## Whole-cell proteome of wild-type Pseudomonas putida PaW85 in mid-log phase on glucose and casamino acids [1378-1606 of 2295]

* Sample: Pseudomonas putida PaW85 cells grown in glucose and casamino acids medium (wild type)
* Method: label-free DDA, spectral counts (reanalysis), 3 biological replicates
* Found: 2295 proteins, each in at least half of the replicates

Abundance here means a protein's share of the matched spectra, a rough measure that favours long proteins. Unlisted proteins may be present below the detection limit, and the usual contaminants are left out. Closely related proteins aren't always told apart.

Flavin reductase family protein (IR015_06450) [A0AAW4BXP2]: 0.014%; Aspartokinase (DKY63_13245) [A0A2Z4RIM3]: 0.014%; Acetylornithine deacetylase (BL240_27240) [A0A1L5PXQ0]: 0.014%; Arginine deiminase (arcA_2) [A0A1Q9QVF1]: 0.014%; 2,3-bisphosphoglycerate-independent phosphoglycerate mutase (gpmA) [A0A379KGF7]: 0.014%; LysR family transcriptional regulator (KF715C_ch50590) [A0A1L7NJP5]: 0.014%; 3-dehydroquinate dehydratase (aroQ_2) [A0A1B2FBM8]: 0.014%; Copper resistance protein B (M8C81_24750) [A0AAW5HNU2]: 0.014%; Transcriptional regulator (WP8W18C01_23000) [A0A6S5TZR9]: 0.014%; Energy transducer TonB (BL240_00715) [A0A1L5PJK3]: 0.014%; DNA topoisomerase 4 subunit A (parC) [A0A2C5WDW2]: 0.014%; Guanine deaminase (BGP82_18080) [A0A1X1A2P8]: 0.014%; Uncharacterized protein (H0H12_08275) [A0A0P7CWF8]: 0.014%; Uncharacterized protein (GN299_29920) [A0A7V8J106]: 0.014%; 33 kDa chaperonin (hslO) [A0A9X8EFH6]: 0.014%; Ribosomal RNA small subunit methyltransferase E (JEU22_29885) [A0A179R2P7]: 0.014%; Flagellar basal-body rod protein FlgF (ID616_22040) [A0A1L7NHL9]: 0.014%; Chemotaxis protein CheW (BGP80_11235) [A0A2S3WC38]: 0.014%; GAF domain-containing protein (BGP82_05500) [A0A1X0ZYY6]: 0.014%; RNA methyltransferase (IR015_22505) [A0AAW4BY12]: 0.014%; SDR family oxidoreductase (JEU22_24195) [A0A8I1EK74]: 0.014%; Beta-propeller fold lactonase family protein (GN299_16950) [A0A7V8J3Q9]: 0.014%; Metallophosphoesterase (M8C81_12720) [A0AAW5HHK6]: 0.014%; Copper resistance system multicopper oxidase (M8C81_24755) [A0AAW5HTH6]: 0.014%; TatD family hydrolase (JEU22_20595) [A0A8I1EIP7]: 0.014%; MCE family protein (JEU22_26525) [A0A179SEC4]: 0.014%; Probable septum site-determining protein MinC (minC) [A0A2S3WYS5]: 0.014%.
Diaminopimelate epimerase (dapF) [A0A1Y3KFN0]: 0.014%; Uncharacterized protein (BGP82_11370) [A0A1X1AGN8]: 0.014%; Lipoprotein (JEU22_24505) [A0A8I1EL77]: 0.014%; 3-beta hydroxysteroid dehydrogenase (ID616_24515) [A0A1L7NIY8]: 0.014%; Phosphate import ATP-binding protein PstB (pstB) [Q9Z411]: 0.014%; Small-conductance mechanosensitive channel (H0H12_08010) [A0A179SAP7]: 0.014%; Glycine oxidase ThiO (BGP82_23360) [A0A2S3WRY3]: 0.014%; TAXI family TRAP transporter solute-binding subunit (M8C81_04280) [A0AAW5HFW2]: 0.014%; MarR family transcriptional regulator (BL240_20605) [A0A0P7CQZ9]: 0.014%; 2-dehydropantoate 2-reductase (H0H12_09190) [A0A7D6A293]: 0.014%; 3-deoxy-D-manno-octulosonic acid transferase (waaA) [A0AAW5HPA1]: 0.014%; Uncharacterized protein (BGP82_04170) [A0A179QPM4]: 0.014%; Transglycosylase SLT domain-containing protein (M8C81_03605) [A0AAW5HFQ3]: 0.014%; Polyphosphate:AMP phosphotransferase (PPTS312_17880) [A0A7U6M0X9]: 0.014%; Peptidoglycan binding protein CsiV (JEU22_25470) [A0A8I1JKJ9]: 0.014%; Peptidase M16 (B8W72_26880) [A0A1Y3KG86]: 0.014%; Protein tas (GN299_10215) [A0A1X0ZI51]: 0.014%; Coproporphyrinogen-III oxidase (HB13667_17715) [A0A0P7D0K7]: 0.014%; Chemotaxis protein CheA (JEU22_16505) [A0A8I1JKD4]: 0.014%; Uncharacterized protein (IEC33019_0034) [A0A1B2F0C9]: 0.014%; OprD family porin (C2H86_27835) [A0A6I6Y8Q2]: 0.014%; Copper resistance protein B (M8C81_24745) [A0AAW5HP11]: 0.014%; M61 glycyl aminopeptidase (JEU22_33280) [A0A8I1JQN8]: 0.014%; N-acetylmuramoyl-L-alanine amidase (JEU22_26580) [A0A8I1ELT3]: 0.014%; Long-chain-fatty-acid--CoA ligase (H0H12_22230) [A0A7D5VXM7]: 0.014%; Methyltransferase domain-containing protein (H0H12_07470) [A0A1Y5KRQ7]: 0.014%; 2-dehydro-3-deoxygluconokinase (BGP82_28955) [A0A1X1AGF0]: 0.014%.
OsmC family protein (BL240_07715) [A0A1L5PML4]: 0.014%; Antimicrobial resistance protein Mig-14 (H0H12_02320) [A0A7D5VZI7]: 0.014%; 3-methylmercaptopropionyl-CoA dehydrogenase (JEU22_17705) [A0A8I1JLF4]: 0.014%; Sugar O-acetyltransferase (H0H12_01190) [A0A179S5M9]: 0.014%; Molybdopterin-synthase adenylyltransferase (JEU22_32670) [A0A8I1JNX5]: 0.014%; CBS domain-containing protein (JEU22_26405) [A0A8I1ELY4]: 0.014%; Glutamine amidotransferase (HB13667_20765) [A0A0P7CXC2]: 0.014%; DUF883 domain-containing protein (H0H12_08105) [A0A7D6A3X5]: 0.013%; Membrane-bound lytic murein transglycosylase A (BGP82_11715) [A0A2S3X0K4]: 0.013%; Membrane fusion protein (MFP) family protein (H0H12_24810) [A0A2J7YMN7]: 0.013%; UDP-N-acetylmuramate--L-alanyl-gamma-D-glutamyl-meso-2,6-diaminoheptandioate ligase (mpl) [A0A1Q9R951]: 0.013%; Uncharacterized protein (BGP82_22110) [A0A1X1AAK2]: 0.013%; 1-deoxy-D-xylulose 5-phosphate reductoisomerase (dxr) [A0A1L5PJV8]: 0.013%; tRNA (Adenine-N(1))-methyltransferase (JEU22_27930) [A0A8I1EIY0]: 0.013%; DUF882 domain-containing protein (H0H12_25370) [A0A7D5VY66]: 0.013%; Outer membrane lipoprotein Blc (IR015_09065) [A0AAW4BQU4]: 0.012%; Biotin carboxylase (accC_1) [A0A379KK14]: 0.012%; WbuC family cupin fold metalloprotein (JEU22_32735) [A0A8I1JNN3]: 0.012%; CDP-diacylglycerol--serine O-phosphatidyltransferase (pssA_2) [A0A379KHM0]: 0.012%; Sulfate adenylyltransferase subunit 1 (cysNC_2) [A0A1B2F7G1]: 0.012%; NAD(P)/FAD-dependent oxidoreductase (JEU22_07495) [A0A8I1JKT2]: 0.012%; Fe2+-dependent dioxygenase (H0H12_24480) [A0A7D5ZZW5]: 0.012%; Lipoprotein-releasing ABC transporter permease subunit (GN299_26680) [A0A1X0Z9C7]: 0.012%; TolC family outer membrane protein (JEU22_19620) [A0A8I1EI10]: 0.012%; FixH family protein (A3L25_021660) [A0A166KX67]: 0.012%; methylmalonate-semialdehyde dehydrogenase (CoA acylating) (A3L25_026285) [A0AAP9N347]: 0.012%; EstA family serine hydrolase (AYO28_23560) [A0A177SGG3]: 0.012%.
Flagellar protein FlaG (HX798_18745) [A0A7Y7ZCE5]: 0.012%; tRNA uridine(34) hydroxylase (trhO) [A0A2Z4RUH5]: 0.012%; Thioredoxin (KF715C_ch5370) [A0A1L7N6M4]: 0.012%; M23 family metallopeptidase (H0H12_23650) [A0A7D5ZXE4]: 0.012%; Serine/threonine protein kinase (H0H12_27225) [A0A7D5VXG8]: 0.012%; KAP P-loop protein (GN299_30000) [A0A7V8J141]: 0.012%; Membrane protein FxsA (fxsA) [A0A179S770]: 0.012%; DUF4426 domain-containing protein (BL240_26730) [A0A1L5PXE2]: 0.012%; 7-methyl-GTP pyrophosphatase (BL240_04530) [A0A1L5PKP5]: 0.012%; DsbA family protein (JEU22_30660) [A0A8I1EJZ6]: 0.012%; Thiol:disulfide interchange protein (A3L25_005815) [A0A7H5QZ64]: 0.012%; Pyrroloquinoline quinone biosynthesis protein PqqE (BGP82_24595) [A0A2S3WSS8]: 0.012%; DNA polymerase III subunit delta' (JEU22_17085) [A0A8I1JMM9]: 0.012%; 6-phosphogluconate dehydrogenase (Decarboxylating) (A0A1X0ZUU4): 0.012%; Ribulose-phosphate 3-epimerase (rpe) [A0A9X8EIB3]: 0.012%; NADH dehydrogenase I chain H (E0D4A0): 0.012%; Secreted protein (PPUN14671_02070) [A0AA37RFV0]: 0.012%; Cytochrome c domain-containing protein (PSEMO_15400) [A0A1Q9R7R0]: 0.012%; DNA repair protein RecN (recN) [A0AA37VM69]: 0.012%; Ribosomal RNA large subunit methyltransferase H (rlmH) [A0A6S5TFM8]: 0.012%; Ribosomal protein L11 methyltransferase (prmA_2) [A0A379KJ43]: 0.012%; Hydroxypyruvate isomerase (B8W72_01835) [A0A1Y3LP72]: 0.012%; DUF3144 domain-containing protein (H0H12_07830) [A0A524BPM1]: 0.012%; Translation initiation factor 2 (H0H12_20735) [A0A7D5ZSG1]: 0.012%; Orotate phosphoribosyltransferase (pyrE) [A0A2Z4RNS1]: 0.012%; Mechanosensing system component YbdG (JEU22_23510) [A0A8I1EHK5]: 0.012%; Beta-galactosidase (M8C81_12120) [A0AAW5HL87]: 0.012%.
DUF4823 domain-containing protein (H0H12_07355) [A0A4U9LWT9]: 0.012%; SPOR domain-containing protein (PPUN14671_12610) [A0AA37VMV4]: 0.012%; Uncharacterized protein (GN299_29930) [A0A7V8J199]: 0.012%; Ribosomal RNA large subunit methyltransferase M (rlmM) [A0A2S3WGW8]: 0.012%; Aromatic amino acid transporter AroP (BL240_20505) [A0A1L5PZA8]: 0.012%; NADPH-dependent 7-cyano-7-deazaguanine reductase (queF) [A0AAW4C1L3]: 0.012%; Uracil phosphoribosyltransferase (upp) [A0A2C5WAA1]: 0.012%; Flagellar motor protein (JEU22_20860) [A0A179RSN1]: 0.012%; Alpha/beta fold hydrolase (JEU22_32470) [A0A8I1EP55]: 0.012%; Deoxyribodipyrimidine photo-lyase (phrB) [A0A8I1EM55]: 0.012%; CinA C-terminal domain-containing protein (PPUN14671_05690) [A0AA37VM28]: 0.012%; Glycosyl transferase (B8W72_05605) [A0A1Y3LFQ7]: 0.012%; HTH-type transcriptional regulatory protein TyrR (JEU22_23730) [A0A524BT04]: 0.012%; LLM class flavin-dependent oxidoreductase (A3L25_017630) [A0AAP9N0C1]: 0.012%; GNAT family N-acetyltransferase (JEU22_08310) [A0A8I1JHK5]: 0.012%; Lactonase family protein (H0H12_07740) [A0A7D5W113]: 0.012%; Release factor glutamine methyltransferase (hemK) [A0A7U6RB62]: 0.012%; Histidine utilization repressor (BGP82_11390) [A0A1X1AGN2]: 0.012%; LysR family transcriptional regulator (BGP82_19100) [A0A179RHV6]: 0.012%; Response regulator transcription factor (H4C47_24270) [A0A7W2L5H4]: 0.012%; LysR family transcriptional regulator (BL240_27820) [A0A1L5PZR3]: 0.012%; Phosphoribosyl-ATP pyrophosphatase (hisE) [A0A1X1A7C6]: 0.012%; 2-oxo-4-hydroxy-4-carboxy-5-ureidoimidazoline decarboxylase (PPTS312_39630) [A0A0P7CXE2]: 0.012%; Succinate-semialdehyde dehydrogenase I (BGP82_27680) [A0A2S3WK83]: 0.012%; Aminodeoxychorismate synthase, component I (BGP82_03570) [A0A1X1AC49]: 0.012%; 2,5-dioxovalerate dehydrogenase (AYO28_18405) [A0A177SNF3]: 0.012%; Phosphoribosylglycinamide formyltransferase (purN) [A0A7Y8D0R7]: 0.012%.
3-oxoacyl-[acyl-carrier-protein] synthase 1 (BGP80_11900) [A0A2S3WCK1]: 0.012%; MoxR family ATPase (M8C81_12805) [A0AAW5HLM0]: 0.012%; Transcriptional regulator (PPTS312_32120) [A0A0P7CV35]: 0.012%; OsmC domain/YcaO domain-containing protein (IR015_19200) [A0AAW4BZB7]: 0.012%; Glutathione-dependent disulfide-bond oxidoreductase (yghU) [A0A8I1JIH4]: 0.012%; OprD family porin (C2H86_20010) [A0A6I6XLH0]: 0.012%; Methylthioribose-1-phosphate isomerase (mtnA) [A0A8I1JNS3]: 0.012%; Translocation/assembly module TamB (M8C81_13140) [A0AAW5HKL7]: 0.012%; DUF481 domain-containing protein (JEU22_18675) [A0A8I1EHN7]: 0.012%; DnaA regulatory inactivator Hda (BL240_03335) [A0A0P7D2R9]: 0.012%; Hydroxyacid dehydrogenase (BGP82_03105) [A0A2S3XEC6]: 0.012%; Glutarate-semialdehyde dehydrogenase DavD (davD_2) [A0A1B2FE95]: 0.012%; LysR family transcriptional regulator (H0H12_00260) [A0A2J7YA93]: 0.012%; TIGR02099 family protein (H0H12_24085) [A0A7D6A185]: 0.012%; Acetyl-coenzyme A synthetase (acs_1) [A0A379KMP1]: 0.012%; Homogentisate 1,2-dioxygenase (hmgA) [Q6EMI9]: 0.012%; Beta-hexosaminidase (nagZ) [A0A1Q9R6D0]: 0.012%; cyclic-guanylate-specific phosphodiesterase (JEU22_16050) [A0A8I1EGQ7]: 0.012%; tRNA (cytidine(34)-2'-O)-methyltransferase (trmL) [A0A2S3XAW3]: 0.012%; Transcriptional regulator Crp (B8W72_02105) [A0A1Y3LJT4]: 0.011%; SDR family oxidoreductase (JEU22_30835) [A0A8I1ENI6]: 0.011%; Uncharacterized protein (H0H12_11295) [A0A7D6AB77]: 0.011%; Arsenate reductase ArsC (GN299_32600) [A0A7V8E9C9]: 0.011%; Methionyl-tRNA formyltransferase (fmt) [A0A2Z4RLL8]: 0.011%; Cro/Cl family transcriptional regulator (HB13667_18250) [A0A0P7D0F3]: 0.011%; tRNA threonylcarbamoyladenosine biosynthesis protein TsaB (B8W72_28065) [A0A1Y3KD32]: 0.011%; Ferredoxin 1 (fdxA) [P0A123]: 0.011%.
LPS export ABC transporter permease LptG (PPTS312_14650) [A0A0P7CX18]: 0.011%; Succinate dehydrogenase cytochrome b556 subunit (B7H17_04095) [A0A1X1A4I3]: 0.011%; Zn-dependent protease (BGP82_11820) [A0A2S3X0M7]: 0.011%; Thiol:disulfide interchange protein (B8W72_06960) [A0A1Y3LJE5]: 0.011%; Periplasmic chaperone PpiD (H0H12_09000) [A0A1Y5KUW7]: 0.011%; Cobyric acid synthase (cobQ) [A0A2S3WIC3]: 0.011%; Helix-turn-helix transcriptional regulator (C2H86_04715) [A0A6I6XDR9]: 0.011%; Bifunctional pyr operon transcriptional regulator/uracil phosphoribosyltransferase (BGP82_11580) [A0A1X1AGS3]: 0.011%; histidine kinase (BGP82_09060) [A0A1X1A8E8]: 0.011%; Thioredoxin (C1S65_00730) [A0AAD0PBG2]: 0.011%; Corrinoid adenosyltransferase (H0H12_04660) [A0A7D5VZ52]: 0.011%; Glutamine synthetase family protein (M8C81_06900) [A0AAW5HHE7]: 0.011%; non-specific serine/threonine protein kinase (PPUN14671_21340) [A0AA37RGJ0]: 0.011%; Channel protein TolC (KF715C_ch15070) [A0A1L7N9E4]: 0.011%; Small-conductance mechanosensitive channel (H0H12_04680) [A0A179S4A5]: 0.011%; Cytochrome ubiquinol oxidase subunit I (H0H12_03970) [A0A4U9LQD0]: 0.011%; Glutathione synthetase (gshB) [A0A2C5WA35]: 0.011%; GntR family transcriptional regulator (BGP82_06330) [A0A1X1ADS4]: 0.011%; Methionine aminopeptidase (map_2) [A0A1Q9QWW8]: 0.011%; DUF1330 domain-containing protein (M8C81_11195) [A0AAW5HHT2]: 0.011%; Class I SAM-dependent methyltransferase (M8C81_16945) [A0AAW5HJH9]: 0.011%; 3'-5' exonuclease (JEU22_33615) [A0A8I1EPK3]: 0.011%; Uncharacterized protein (PPTS312_00700) [A0A0P7D301]: 0.011%; Lipoprotein (H0H12_23075) [A0A7D5VWE5]: 0.011%; DUF2789 domain-containing protein (JEU22_11625) [A0A8I1EDG6]: 0.011%; TolC family protein (IR015_27815) [A0AAW4C171]: 0.011%; Cell division protein FtsX (ftsX) [Q9R9Y4]: 0.011%.
Response regulator (PPUN14671_25400) [A0A179RPD7]: 0.011%; UPF0149 protein JEU22_23250 (JEU22_23250) [A0A8I1JME5]: 0.011%; Lipopolysaccharide export system permease protein LptF (BGP82_21535) [A0A1X1AB80]: 0.011%; Ribosomal RNA small subunit methyltransferase I (rsmI) [A0A2C5W9H0]: 0.011%; Sel1 repeat family protein (B8W72_18770) [A0A1Y3KU72]: 0.011%; DUF2802 domain-containing protein (M8C81_19080) [A0AAW5HQ73]: 0.011%; LysR family transcriptional regulator (B8W72_27765) [A0A1Y3KHF2]: 0.011%; GNAT family N-acetyltransferase (A3L25_029945) [A0AAP9N4J5]: 0.011%; Bifunctional cobalt-precorrin-7 (C(5))-methyltransferase/cobalt-precorrin-6B (C(15))-methyltransferase (JEU22_20420) [A0A8I1EIS1]: 0.011%; Nucleoid-associated protein HX798_20210 (HX798_20210) [A0A379KLK6]: 0.011%; VOC family protein (JEU22_10795) [A0A179SGN8]: 0.011%; SCO family protein (ID616_09810) [A0ABD7BKI2]: 0.011%; Transketolase (EDF85_3794) [A0A9X8EEP7]: 0.011%; AMP nucleosidase (JEU22_16610) [A0A8I1EGB4]: 0.011%; RNA polymerase sigma factor RpoS (rpoS) [A0A2C5VVK6]: 0.011%; LysR family transcriptional regulator (JEU22_21195) [A0A8I1EHW5]: 0.011%; Type III pantothenate kinase (coaX) [A0A6S5EHY1]: 0.011%; NAD(P) transhydrogenase subunit beta (C1S65_26035) [A0AAD0LAV6]: 0.011%; Dihydrofolate reductase (BGP82_10870) [A0A2S3X096]: 0.011%; Nucleosidase (H0H12_14640) [A0A7D5ZY53]: 0.011%; UDP-N-acetylenolpyruvoylglucosamine reductase (murB) [A0A1L5PKX6]: 0.011%; GCN5 family acetyltransferase (EFK07_19160) [A0A0P7DFS2]: 0.011%; UPF0250 protein PPUN14671_09880 (PPUN14671_09880) [A0AA37R7T6]: 0.011%; Energy transducer TonB (BGP82_11595) [A0A1X1AGR2]: 0.011%; Phenylacetic acid degradation operon negative regulatory protein PaaX (BGP82_26170) [A0A1X1AFY4]: 0.011%; Uncharacterized protein (BGP82_23860) [A0A2S3WSD5]: 0.011%; N-formylglutamate deformylase (BGP82_11420) [A0A2S3X0B8]: 0.011%.
Octanoyltransferase (lipB) [A0A1L5PWQ4]: 0.011%; Siderophore-interacting protein (H0H12_23495) [A0A2J7YLX0]: 0.011%; Peptidoglycan D,D-transpeptidase MrdA (pbpA) [A0A379KIJ1]: 0.011%; Cell division protein ZapA (H0H12_27370) [A0A7D5VZ21]: 0.011%; Arsenate reductase (PPUN14671_05860) [A0AA37VMI5]: 0.011%; Flagellar hook-length control protein FliK (H0H12_21470) [A0A7D5ZSU7]: 0.011%; Oxidoreductase (JEU22_09650) [A0A8I1EF58]: 0.011%; TonB-dependent siderophore receptor (JEU22_17390) [A0A8I1JKJ1]: 0.011%; Pyridoxal kinase PdxY (pdxY) [A0AAW6PYP4]: 0.011%; Fe-S oxidoreductase (PPTS312_01440) [A0A7U6R9Y6]: 0.011%; MaoC family dehydratase (M8C81_18775) [A0AAW5HKI3]: 0.011%; HlyD family efflux transporter periplasmic adaptor subunit (JEU22_17730) [A0A8I1EFL0]: 0.011%; 2-methylcitrate dehydratase (BGP82_03525) [A0A2S3XDM5]: 0.011%.